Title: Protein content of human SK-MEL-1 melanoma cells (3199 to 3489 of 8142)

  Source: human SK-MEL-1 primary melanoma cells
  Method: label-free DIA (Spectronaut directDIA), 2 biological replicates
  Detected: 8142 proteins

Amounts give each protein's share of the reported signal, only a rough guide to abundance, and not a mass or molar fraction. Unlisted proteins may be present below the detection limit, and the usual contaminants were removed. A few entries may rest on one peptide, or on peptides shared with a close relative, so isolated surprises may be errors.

  MTX3 – Metaxin-3 — 40 ppm
  MYO1B – Unconventional myosin-Ib — 40 ppm
  HIRIP3 – HIRA-interacting protein 3 — 40 ppm
  S100A13 – Protein S100-A13 — 40 ppm
  IFT25 – Intraflagellar transport protein 25 homolog — 40 ppm
  VPS51 – Vacuolar protein sorting-associated protein 51 homolog — 40 ppm
  VPS45 – Vacuolar protein sorting-associated protein 45 — 40 ppm
  PTPRF – Receptor-type tyrosine-protein phosphatase F — 40 ppm
  PPIL3 – Peptidyl-prolyl cis-trans isomerase-like 3 — 40 ppm
  NT5DC2 – 5'-nucleotidase domain-containing protein 2 — 40 ppm
  H1-0 – Histone H1.0 — 40 ppm
  EXOC5 – Exocyst complex component 5 — 40 ppm
  MAOA – Amine oxidase [flavin-containing] A — 40 ppm
  PET100 – Protein PET100 homolog, mitochondrial — 40 ppm
  SMG7 – Nonsense-mediated mRNA decay factor SMG7 — 40 ppm
  SLTM – SAFB-like transcription modulator — 40 ppm
  RSF1 – Remodeling and spacing factor 1 — 39 ppm
  TNS3 – Tensin-3 — 39 ppm
  NOP53 – Ribosome biogenesis protein NOP53 — 39 ppm
  HMG20A – High mobility group protein 20A — 39 ppm
  TBK1 – Serine/threonine-protein kinase TBK1 — 39 ppm
  EXOSC10 – Exosome complex component 10 — 39 ppm
  ABCC1 – Multidrug resistance-associated protein 1 — 39 ppm
  RASSF1 – Ras association domain-containing protein 1 — 39 ppm
  RNASEH2C – Ribonuclease H2 subunit C — 39 ppm
  PREPL – Prolyl endopeptidase-like — 39 ppm
  TELO2 – Telomere length regulation protein TEL2 homolog — 39 ppm
  YIPF6 – Protein YIPF6 — 39 ppm
  SLC27A1 – Long-chain fatty acid transport protein 1 — 39 ppm
  WDR11 – WD repeat-containing protein 11 — 39 ppm
  CARMIL2 – Capping protein, Arp2/3 and myosin-I linker protein 2 — 39 ppm
  TVP23C/TVP23B – Golgi apparatus membrane protein TVP23 homolog C — 39 ppm
  UHRF1 – E3 ubiquitin-protein ligase UHRF1 — 39 ppm
  UBXN6 – UBX domain-containing protein 6 — 39 ppm
  PCM1 – Pericentriolar material 1 protein — 39 ppm
  HDDC2 – 5'-deoxynucleotidase HDDC2 — 39 ppm
  EFNB1 – Ephrin-B1 — 39 ppm
  BTAF1 – TATA-binding protein-associated factor 172 — 39 ppm
  PCK2 – Phosphoenolpyruvate carboxykinase [GTP], mitochondrial — 39 ppm
  SRBD1 – S1 RNA-binding domain-containing protein 1 — 39 ppm
  PLS1 – Plastin-1 — 39 ppm
  ECPAS – Proteasome adapter and scaffold protein ECM29 — 39 ppm
  SCO1 – Protein SCO1 homolog, mitochondrial — 39 ppm
  RABAC1 – Prenylated Rab acceptor protein 1 — 39 ppm
  NACC1 – Nucleus accumbens-associated protein 1 — 39 ppm
  PUDP – Pseudouridine-5'-phosphatase — 39 ppm
  CCDC22 – Coiled-coil domain-containing protein 22 — 39 ppm
  CLIP1 – CAP-Gly domain-containing linker protein 1 — 39 ppm
  BCL7C – B-cell CLL/lymphoma 7 protein family member C — 39 ppm
  COMMD4 – COMM domain-containing protein 4 — 39 ppm
  CPSF2 – Cleavage and polyadenylation specificity factor subunit 2 — 39 ppm
  NMD3 – 60S ribosomal export protein NMD3 — 39 ppm
  SLC12A4 – Solute carrier family 12 member 4 — 39 ppm
  TRAPPC11 – Trafficking protein particle complex subunit 11 — 39 ppm
  ABLIM1 – Actin-binding LIM protein 1 — 39 ppm
  SPATS2L – SPATS2-like protein — 39 ppm
  TEX10 – Testis-expressed protein 10 — 39 ppm
  RMC1 – Regulator of MON1-CCZ1 complex — 39 ppm
  MRPS21 – Small ribosomal subunit protein bS21m — 39 ppm
  PAK1IP1 – p21-activated protein kinase-interacting protein 1 — 39 ppm
  FITM2 – Acyl-coenzyme A diphosphatase FITM2 — 39 ppm
  POLR2L – DNA-directed RNA polymerases I, II, and III subunit RPABC5 — 39 ppm
  NADK2 – NAD kinase 2, mitochondrial — 39 ppm
  ZFPL1 – Zinc finger protein-like 1 — 39 ppm
  PKN1 – Serine/threonine-protein kinase N1 — 39 ppm
  IMP4 – U3 small nucleolar ribonucleoprotein protein IMP4 — 39 ppm
  WARS2 – Tryptophan--tRNA ligase, mitochondrial — 39 ppm
  CDC16 – Cell division cycle protein 16 homolog — 39 ppm
  LAMTOR4 – Ragulator complex protein LAMTOR4 — 39 ppm
  UCK1 – Uridine-cytidine kinase 1 — 39 ppm
  CCDC51 – Mitochondrial potassium channel — 38 ppm
  MET – Hepatocyte growth factor receptor — 38 ppm
  CIP2A – Protein CIP2A — 38 ppm
  POP1 – Ribonucleases P/MRP protein subunit POP1 — 38 ppm
  CTSC – Dipeptidyl peptidase 1 — 38 ppm
  CPSF3 – Cleavage and polyadenylation specificity factor subunit 3 — 38 ppm
  MORF4L1 – Mortality factor 4-like protein 1 — 38 ppm
  GOLPH3 – Golgi phosphoprotein 3 — 38 ppm
  CTHRC1 – Collagen triple helix repeat-containing protein 1 — 38 ppm
  EXOC8 – Exocyst complex component 8 — 38 ppm
  MORC3 – MORC family CW-type zinc finger protein 3 — 38 ppm
  XPO4 – Exportin-4 — 38 ppm
  TFB1M – Dimethyladenosine transferase 1, mitochondrial — 38 ppm
  PDPK1 – 3-phosphoinositide-dependent protein kinase 1 — 38 ppm
  BLOC1S4 – Biogenesis of lysosome-related organelles complex 1 subunit 4 — 38 ppm
  TXNL4A – Thioredoxin-like protein 4A — 38 ppm
  AP3B2 – AP-3 complex subunit beta-2 — 38 ppm
  GPAA1 – GPI-anchor transamidase component GPAA1 — 38 ppm
  VPS39 – Vam6/Vps39-like protein — 38 ppm
  AGL – Glycogen debranching enzyme — 38 ppm
  JTB – Protein JTB — 38 ppm
  DNAJA4 – DnaJ homolog subfamily A member 4 — 38 ppm
  UBE2T – Ubiquitin-conjugating enzyme E2 T — 38 ppm
  KIFBP – KIF-binding protein — 38 ppm
  DERA – Deoxyribose-phosphate aldolase — 38 ppm
  PPP1R11 – E3 ubiquitin-protein ligase PPP1R11 — 38 ppm
  HSD17B7 – 3-keto-steroid reductase/17-beta-hydroxysteroid dehydrogenase 7 — 38 ppm
  PELO – Protein pelota homolog — 38 ppm
  CDS2 – Phosphatidate cytidylyltransferase 2 — 38 ppm
  PHF14 – PHD finger protein 14 — 38 ppm
  TMEM102 – Transmembrane protein 102 — 38 ppm
  TSC22D2 – TSC22 domain family protein 2 — 38 ppm
  PGPEP1 – Pyroglutamyl-peptidase 1 — 38 ppm
  ARPIN – Arpin — 38 ppm
  RUFY1 – RUN and FYVE domain-containing protein 1 — 38 ppm
  DDRGK1 – DDRGK domain-containing protein 1 — 38 ppm
  SEL1L – Protein sel-1 homolog 1 — 38 ppm
  TBL2 – Transducin beta-like protein 2 — 38 ppm
  NUP58 – Nucleoporin p58/p45 — 38 ppm
  CDC27 – Cell division cycle protein 27 homolog — 38 ppm
  PIGK – GPI-anchor transamidase — 38 ppm
  ARL2BP – ADP-ribosylation factor-like protein 2-binding protein — 38 ppm
  FN1 – Fibronectin — 38 ppm
  COMMD8 – COMM domain-containing protein 8 — 38 ppm
  STAT2 – Signal transducer and activator of transcription 2 — 38 ppm
  SP100 – Nuclear autoantigen Sp-100 — 38 ppm
  ILVBL – 2-hydroxyacyl-CoA lyase 2 — 37 ppm
  TMEM9B – Transmembrane protein 9B — 37 ppm
  HBS1L – HBS1-like protein — 37 ppm
  SGTB – Small glutamine-rich tetratricopeptide repeat-containing protein beta — 37 ppm
  CELF1 – CUGBP Elav-like family member 1 — 37 ppm
  CD109 – CD109 antigen — 37 ppm
  BABAM1 – BRISC and BRCA1-A complex member 1 — 37 ppm
  SORBS1 – Sorbin and SH3 domain-containing protein 1 — 37 ppm
  LRP1 – Prolow-density lipoprotein receptor-related protein 1 — 37 ppm
  TENM1 – Teneurin-1 — 37 ppm
  DCAF13 – DDB1- and CUL4-associated factor 13 — 37 ppm
  BLOC1S5 – Biogenesis of lysosome-related organelles complex 1 subunit 5 — 37 ppm
  RBM27 – RNA-binding protein 27 — 37 ppm
  IRF2BP2 – Interferon regulatory factor 2-binding protein 2 — 37 ppm
  SPAG5 – Sperm-associated antigen 5 — 37 ppm
  CPSF1 – Cleavage and polyadenylation specificity factor subunit 1 — 37 ppm
  CYP51A1 – Lanosterol 14-alpha demethylase — 37 ppm
  CHD6 – Chromodomain-helicase-DNA-binding protein 6 — 37 ppm
  MAPDA – N6-Methyl-AMP deaminase — 37 ppm
  OSBPL9 – Oxysterol-binding protein-related protein 9 — 37 ppm
  MRPL35 – Large ribosomal subunit protein bL35m — 37 ppm
  PIH1D1 – PIH1 domain-containing protein 1 — 37 ppm
  DOCK10 – Dedicator of cytokinesis protein 10 — 37 ppm
  PRKAB1 – 5'-AMP-activated protein kinase subunit beta-1 — 37 ppm
  SRGAP2 – SLIT-ROBO Rho GTPase-activating protein 2 — 37 ppm
  OPA3 – Optic atrophy 3 protein — 37 ppm
  SCD – Stearoyl-CoA desaturase — 37 ppm
  POLR2M – DNA-directed RNA polymerase II subunit GRINL1A, isoforms 4/5 — 37 ppm
  SZRD1 – SUZ RNA-binding domain-containing — 37 ppm
  ARIH1 – E3 ubiquitin-protein ligase ARIH1 — 37 ppm
  NUBPL – Iron-sulfur cluster transfer protein NUBPL — 37 ppm
  MKI67 – Proliferation marker protein Ki-67 — 37 ppm
  RPS19BP1 – Active regulator of SIRT1 — 37 ppm
  TCP11L1 – T-complex protein 11-like protein 1 — 37 ppm
  SEC62 – Translocation protein SEC62 — 37 ppm
  AFDN – Afadin — 37 ppm
  PRKD2 – Serine/threonine-protein kinase D2 — 37 ppm
  NELFB – Negative elongation factor B — 37 ppm
  CSNK1D – Casein kinase I isoform delta — 37 ppm
  OSBPL2 – Oxysterol-binding protein-related protein 2 — 37 ppm
  ELOVL5 – Very long chain fatty acid elongase 5 — 37 ppm
  MFSD1 – Lysosomal dipeptide transporter MFSD1 — 37 ppm
  MRPL51 – Large ribosomal subunit protein mL51 — 37 ppm
  KIF3A – Kinesin-like protein KIF3A — 37 ppm
  SLC25A17 – Peroxisomal membrane protein PMP34 — 37 ppm
  TSPAN14 – Tetraspanin-14 — 37 ppm
  ATP2B4 – Plasma membrane calcium-transporting ATPase 4 — 37 ppm
  TEX264 – Testis-expressed protein 264 — 37 ppm
  APOL2 – Apolipoprotein L2 — 36 ppm
  EXOC1 – Exocyst complex component 1 — 36 ppm
  APBB1 – Amyloid beta precursor protein binding family B member 1 — 36 ppm
  NUDT2 – Bis(5'-nucleosyl)-tetraphosphatase [asymmetrical] — 36 ppm
  ITPK1 – Inositol-tetrakisphosphate 1-kinase — 36 ppm
  ISY1 – Pre-mRNA-splicing factor ISY1 homolog — 36 ppm
  BNIP2 – BCL2/adenovirus E1B 19 kDa protein-interacting protein 2 — 36 ppm
  GTF2E1 – General transcription factor IIE subunit 1 — 36 ppm
  ZNF598 – E3 ubiquitin-protein ligase ZNF598 — 36 ppm
  HMGA2 – High mobility group protein HMGI-C — 36 ppm
  MINDY3 – Ubiquitin carboxyl-terminal hydrolase MINDY-3 — 36 ppm
  PIK3R4 – Phosphoinositide 3-kinase regulatory subunit 4 — 36 ppm
  MEPCE – 7SK snRNA methylphosphate capping enzyme — 36 ppm
  ANKRD44 – Serine/threonine-protein phosphatase 6 regulatory ankyrin repeat subunit B — 36 ppm
  BCAR1 – Breast cancer anti-estrogen resistance protein 1 — 36 ppm
  RPL7L1 – Ribosomal protein uL30-like — 36 ppm
  SNX17 – Sorting nexin-17 — 36 ppm
  PRXL2B – Prostamide/prostaglandin F synthase — 36 ppm
  NBL1 – Neuroblastoma suppressor of tumorigenicity 1 — 36 ppm
  TXNDC9 – Thioredoxin domain-containing protein 9 — 36 ppm
  EMC7 – Endoplasmic reticulum membrane protein complex subunit 7 — 36 ppm
  LBR – Delta(14)-sterol reductase LBR — 36 ppm
  CHN2 – Beta-chimaerin — 36 ppm
  NMI – N-myc-interactor — 36 ppm
  P3H3 – Prolyl 3-hydroxylase 3 — 36 ppm
  LEO1 – RNA polymerase-associated protein LEO1 — 36 ppm
  PPFIA1 – Liprin-alpha-1 — 36 ppm
  RAB12 – Ras-related protein Rab-12 — 36 ppm
  MRM1 – rRNA methyltransferase 1, mitochondrial — 36 ppm
  AAR2 – Protein AAR2 homolog — 36 ppm
  LIMD1 – LIM domain-containing protein 1 — 36 ppm
  ALDH5A1 – Succinate-semialdehyde dehydrogenase, mitochondrial — 36 ppm
  ARMC9 – LisH domain-containing protein ARMC9 — 36 ppm
  TWF1 – Twinfilin-1 — 36 ppm
  CHD8 – Chromodomain-helicase-DNA-binding protein 8 — 36 ppm
  VPS13C – Intermembrane lipid transfer protein VPS13C — 36 ppm
  APH1A – Gamma-secretase subunit APH-1A — 36 ppm
  GTF3C5 – General transcription factor 3C polypeptide 5 — 36 ppm
  LZTFL1 – Leucine zipper transcription factor-like protein 1 — 36 ppm
  WDHD1 – WD repeat and HMG-box DNA-binding protein 1 — 36 ppm
  DERPC – Decreased expression in renal and prostate cancer protein — 36 ppm
  FMNL2 – Formin-like protein 2 — 35 ppm
  BRCC3 – Lys-63-specific deubiquitinase BRCC36 — 35 ppm
  NUDT4 – Diphosphoinositol polyphosphate phosphohydrolase 2 — 35 ppm
  SPTLC1 – Serine palmitoyltransferase 1 — 35 ppm
  COMMD9 – COMM domain-containing protein 9 — 35 ppm
  LMO7 – LIM domain only protein 7 — 35 ppm
  PRMT3 – Protein arginine N-methyltransferase 3 — 35 ppm
  MRPL48 – Large ribosomal subunit protein mL48 — 35 ppm
  TMEM179B – Transmembrane protein 179B — 35 ppm
  ATXN2 – Ataxin-2 — 35 ppm
  PRIM2 – DNA primase large subunit — 35 ppm
  TMEM87B – Transmembrane protein 87B — 35 ppm
  DAB2IP – Disabled homolog 2-interacting protein — 35 ppm
  BCKDHB – 2-oxoisovalerate dehydrogenase subunit beta, mitochondrial — 35 ppm
  IGSF8 – Immunoglobulin superfamily member 8 — 35 ppm
  NDUFAF4 – NADH dehydrogenase [ubiquinone] 1 alpha subcomplex assembly factor 4 — 35 ppm
  DDAH1 – N(G),N(G)-dimethylarginine dimethylaminohydrolase 1 — 35 ppm
  SCRN3 – Secernin-3 — 35 ppm
  WARS1 – Tryptophan--tRNA ligase, cytoplasmic — 35 ppm
  ALG1 – Chitobiosyldiphosphodolichol beta-mannosyltransferase — 35 ppm
  CARMIL1 – F-actin-uncapping protein LRRC16A — 35 ppm
  PEX16 – Peroxisomal membrane protein PEX16 — 35 ppm
  ZC3H18 – Zinc finger CCCH domain-containing protein 18 — 35 ppm
  ANO10 – Anoctamin-10 — 35 ppm
  INTS14 – Integrator complex subunit 14 — 35 ppm
  DHX38 – Pre-mRNA-splicing factor ATP-dependent RNA helicase PRP16 — 35 ppm
  CPQ – Carboxypeptidase Q — 35 ppm
  BIN1 – Myc box-dependent-interacting protein 1 — 35 ppm
  MRTFB – Myocardin-related transcription factor B — 35 ppm
  NIP7 – 60S ribosome subunit biogenesis protein NIP7 homolog — 35 ppm
  YIPF3 – Protein YIPF3 — 35 ppm
  TRIP10 – Cdc42-interacting protein 4 — 35 ppm
  NCBP3 – Nuclear cap-binding protein subunit 3 — 35 ppm
  NAA30 – N-alpha-acetyltransferase 30 — 35 ppm
  CHID1 – Chitinase domain-containing protein 1 — 35 ppm
  ULK1 – Serine/threonine-protein kinase ULK1 — 35 ppm
  AAMDC – Mth938 domain-containing protein — 35 ppm
  SNX27 – Sorting nexin-27 — 35 ppm
  DCUN1D5 – DCN1-like protein 5 — 35 ppm
  ITCH – E3 ubiquitin-protein ligase Itchy homolog — 35 ppm
  GSK3A – Glycogen synthase kinase-3 alpha — 35 ppm
  BET1 – BET1 homolog — 35 ppm
  MRPL32 – Large ribosomal subunit protein bL32m — 35 ppm
  LRRC40 – Leucine-rich repeat-containing protein 40 — 35 ppm
  ARMT1 – Damage-control phosphatase ARMT1 — 35 ppm
  ALKBH5 – RNA demethylase ALKBH5 — 35 ppm
  MLYCD – Malonyl-CoA decarboxylase, mitochondrial — 35 ppm
  SYNE2 – Nesprin-2 — 35 ppm
  STK3 – Serine/threonine-protein kinase 3 — 35 ppm
  ARK2N – Protein ARK2N — 35 ppm
  PUM1 – Pumilio homolog 1 — 35 ppm
  SREK1 – Splicing regulatory glutamine/lysine-rich protein 1 — 35 ppm
  MSRA – Mitochondrial peptide methionine sulfoxide reductase — 34 ppm
  TLE3 – Transducin-like enhancer protein 3 — 34 ppm
  PIK3C3 – Phosphatidylinositol 3-kinase catalytic subunit type 3 — 34 ppm
  EXOC6 – Exocyst complex component 6 — 34 ppm
  MED15 – Mediator of RNA polymerase II transcription subunit 15 — 34 ppm
  EBP – 3-beta-hydroxysteroid-Delta(8),Delta(7)-isomerase — 34 ppm
  VPS33B – Vacuolar protein sorting-associated protein 33B — 34 ppm
  EXOSC5 – Exosome complex component RRP46 — 34 ppm
  TUBGCP2 – Gamma-tubulin complex component 2 — 34 ppm
  PPP1R37 – Protein phosphatase 1 regulatory subunit 37 — 34 ppm
  TFE3 – Transcription factor E3 — 34 ppm
  MFN1 – Mitofusin-1 — 34 ppm
  ZGPAT – Zinc finger CCCH-type with G patch domain-containing protein — 34 ppm
  UGCG – Ceramide glucosyltransferase — 34 ppm
  EXOC6B – Exocyst complex component 6B — 34 ppm
  GALNT7 – N-acetylgalactosaminyltransferase 7 — 34 ppm
  STX10 – Syntaxin-10 — 34 ppm
  TMEM128 – Transmembrane protein 128 — 34 ppm
  PRPF38B – Pre-mRNA-splicing factor 38B — 34 ppm
  GINS2 – DNA replication complex GINS protein PSF2 — 34 ppm
  SVIL – Supervillin — 34 ppm
  PAN2 – PAN2-PAN3 deadenylation complex catalytic subunit PAN2 — 34 ppm
  DUSP23 – Dual specificity protein phosphatase 23 — 34 ppm
  SEC63 – Translocation protein SEC63 homolog — 34 ppm
  PHRF1 – PHD and RING finger domain-containing protein 1 — 34 ppm
  PUS7 – Pseudouridylate synthase 7 homolog — 34 ppm
  PLRG1 – Pleiotropic regulator 1 — 34 ppm
  MMAB – Corrinoid adenosyltransferase MMAB — 34 ppm
  RP2 – Protein XRP2 — 34 ppm
  SMIM1 – Small integral membrane protein 1 — 34 ppm
  BROX – BRO1 domain-containing protein BROX — 34 ppm
  PAPOLA – Poly(A) polymerase alpha — 34 ppm
  PTP4A1 – Protein tyrosine phosphatase type IVA 1 — 34 ppm
  APPL2 – DCC-interacting protein 13-beta — 34 ppm